## Bordetella pertussis paaG – Probable enoyl-CoA hydratase

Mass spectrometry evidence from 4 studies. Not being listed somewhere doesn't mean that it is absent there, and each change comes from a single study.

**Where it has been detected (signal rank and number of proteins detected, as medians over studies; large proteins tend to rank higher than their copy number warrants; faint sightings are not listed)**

- cultured cells: no. 890 of 1500 (4 studies, 570 to 1300)

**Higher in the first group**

- Bordetella pertussis Tohama I cultured in Steiner-Scholte medium | hfq deletion vs wild type, both in iron-depleted medium | quantified only in hfq mutant iron-depleted (n=4)

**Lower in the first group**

- Bordetella pertussis Tohama I cultured in Steiner-Scholte medium | iron-depleted vs iron-replete medium, wild type | quantified only in WT iron-replete (n=4)